== Caenorhabditis elegans R04B3.2 (Putative N(4)-(beta-N-acetylglucosaminyl)-L-asparaginase) ==

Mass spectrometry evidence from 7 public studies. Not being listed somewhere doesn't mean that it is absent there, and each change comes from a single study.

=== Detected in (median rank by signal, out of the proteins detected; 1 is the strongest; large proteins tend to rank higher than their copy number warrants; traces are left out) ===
dauer larva: rank 2000 of 3100 (1 study)
whole body: rank 3700 of 5300 (1 study)

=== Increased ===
single whole adult Caenorhabditis elegans worms; adult day 10 vs adult day 5: 3-fold (n=10)
insoluble protein aggregates from Caenorhabditis elegans; day 6 vs day 0, wild type: quantified only in wt D6 (n=3)
whole adult C. elegans worms; day 15 vs day 1 of adulthood, wild type: 4.7-fold (n=4)
whole adult Caenorhabditis elegans worms fed E. coli HT115; adult day 12 vs adult day 2, both control RNAi: 2.5-fold (n=5)

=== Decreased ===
young adult Caenorhabditis elegans worms; vhl-1(ok161) mutant vs wild type: quantified only in wild type (n=3)